rps8 – Small ribosomal subunit protein uS8c, Arabidopsis thaliana

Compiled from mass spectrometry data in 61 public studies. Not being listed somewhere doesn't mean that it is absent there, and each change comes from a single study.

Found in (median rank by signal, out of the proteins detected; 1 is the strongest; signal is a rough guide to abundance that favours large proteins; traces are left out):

* cultured cells — rank 290 of 2800 (1 study)
* shoot — rank 430 of 4400 (5 studies, 200 to 1800)
* leaf — rank 340 of 2500 (15 studies, middle half 280 to 830)
* whole plant — rank 480 of 4600 (5 studies, 100 to 650)
* rosette — rank 470 of 3100 (4 studies, 230 to 790)
* seedling — rank 560 of 4100 (16 studies, middle half 380 to 820)
* seedling (Arabidopsis thaliana with Actinacidiphila bryophytorum) — rank 430 of 2400 (1 study)
* seedling (Arabidopsis thaliana with Actinacidiphila cocklensis) — rank 460 of 2400 (1 study)
* leaf epidermis (Arabidopsis thaliana with Fusarium graminearum) — rank 1300 of 3600 (1 study)
* seed — rank 2200 of 7800 (1 study)
* leaf epidermis — rank 1600 of 3700 (1 study)
* cell suspension culture — rank 3200 of 4800 (1 study)

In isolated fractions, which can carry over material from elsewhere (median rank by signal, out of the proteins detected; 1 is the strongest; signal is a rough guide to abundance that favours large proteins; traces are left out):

* leaf, cell wall — rank 170 of 2300 (1 study)
* leaf, membranes — rank 210 of 2600 (1 study)
* leaf nuclei, nuclear extract — rank 210 of 1600 (1 study)
* leaf, thylakoid membranes — rank 210 of 1100 (3 studies, 140 to 430)
* seed, monosomes — rank 560 of 6300 (1 study)
* chloroplasts — rank 650 of 3700 (1 study)
* inflorescence, nuclei-enriched extract — rank 820 of 3200 (1 study)

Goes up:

* seeds of Arabidopsis thaliana accession Col-0 | imbibed (48 h) vs freshly harvested seeds, polysomal fraction | 18-fold (n=3)
* seedlings of Arabidopsis thaliana Col-0 | clpc1 mutant vs wild type | 1.6-fold (n=3)
* whole seedlings of Arabidopsis thaliana Col-0 grown 3 days in the dark | 24 h white light vs 0 h (etiolated) | 4.6-fold (n=3)
* whole seedlings of Arabidopsis thaliana Col-0 grown 3 days in the dark | 48 h white light vs 0 h (etiolated) | 8.5-fold (n=3)
* whole seedlings of Arabidopsis thaliana Col-0 grown 3 days in the dark | 72 h white light vs 0 h (etiolated) | 8.4-fold (n=3)
* whole seedlings of Arabidopsis thaliana Col-0 grown 3 days in the dark | 96 h white light vs 0 h (etiolated) | 9.5-fold (n=3)
* shoots of Arabidopsis thaliana seedlings | 48 h phosphate resupply vs continued phosphate starvation | 5.7-fold (n=4)
* Arabidopsis thaliana cell suspension cultures | light-grown vs dark-grown | 1.9-fold (n=4)

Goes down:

* rosette leaves of hydroponically grown Arabidopsis thaliana Col-0 plants | iron deficiency vs control | 1.8-fold (n=4)
* rosette leaves of hydroponically grown Arabidopsis thaliana Col-0 plants | simultaneous copper and iron deficiency vs control | 2.3-fold (n=4)
* seeds of Arabidopsis thaliana accession Cvi-0 vs seeds of Arabidopsis thaliana accession Col-0 | Cvi-0 vs Col-0, freshly harvested seeds, monosomal fraction | 7.7-fold (n=3)
* seeds of Arabidopsis thaliana accession Cvi-0 vs seeds of Arabidopsis thaliana accession Col-0 | Cvi-0 vs Col-0, imbibed seeds, monosomal fraction | 20-fold (n=3)
* seeds of Arabidopsis thaliana accession Cvi-0 vs seeds of Arabidopsis thaliana accession Col-0 | Cvi-0 vs Col-0, imbibed seeds, polysomal fraction | 5-fold (n=3)
* 3-day-old Arabidopsis thaliana seedlings | bpg2-2 mutant vs wild type | 3.8-fold (n=3)
* 3-day-old Arabidopsis thaliana seedlings | heterozygous uS10c deletion vs wild type | 1.6-fold (n=3)
* 3-day-old Arabidopsis thaliana seedlings | bpg2 mutant with heterozygous uS10c deletion vs wild type | 7.4-fold (n=3)
* seedlings of Arabidopsis thaliana Col-0 | 150 mM NaCl for 2 days vs untreated, in Col-0 | 4.5-fold (n=3)
* whole Arabidopsis thaliana plants | var1-1 mutant vs wild type, under cold stress at 12 °C | 2.6-fold (n=3)
* Arabidopsis thaliana plants | nitrogen starvation vs control with nitrogen, in atg5 knockout | 4.6-fold (n=4)
* Arabidopsis thaliana plants | nitrogen starvation vs control with nitrogen, in atg7 knockout | 6.9-fold (n=4)
* Arabidopsis thaliana plants | nitrogen starvation vs control with nitrogen, in atg8 nine-gene mutant | 1.8-fold (n=4)

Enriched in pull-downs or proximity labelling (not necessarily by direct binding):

* anti-GFP pull-downs from leaves of adult Arabidopsis thaliana plants inoculated with Pseudomonas syringae pv. tomato DC3000 hrcC- | YFP-RH3 pull-down vs untransformed control, Pst DC3000 hrcC- inoculated | 13-fold (n=3)
* anti-GFP pull-downs from leaves of adult Arabidopsis thaliana plants inoculated with Pseudomonas syringae pv. tomato DC3000 (HopZ1a) | YFP-RH3 pull-down vs untransformed control, Pst DC3000 (HopZ1a) inoculated | 8-fold (n=3)
* anti-GFP pull-downs from 4-day-old Arabidopsis thaliana seedlings | TPLATE-GFP pull-down vs Col-0 control | 5.5-fold (n=3)
* anti-GFP pull-downs from 4-day-old Arabidopsis thaliana seedlings | TPLATE-SWM-GFP pull-down vs Col-0 control | 3.5-fold (n=3)
* immunoprecipitates from total extracts of Arabidopsis thaliana seedlings | RPL18 pull-down vs Col-0 control | quantified only in RPL18 IP (n=2)
* anti-GFP pull-downs from 5-day-old Arabidopsis thaliana seedlings | TML-GFP pull-down vs Col-0 control pull-down | 3.3-fold (n=3)
* anti-GFP pull-downs from 5-day-old Arabidopsis thaliana seedlings | TML-AP-2μ-linker-GFP pull-down vs Col-0 control pull-down | 2.4-fold (n=3)
* streptavidin pull-downs of biotinylated proteins from Arabidopsis thaliana seedlings expressing TurboID | ERC1-TurboID pull-down vs TurboID alone | 2-fold (n=3)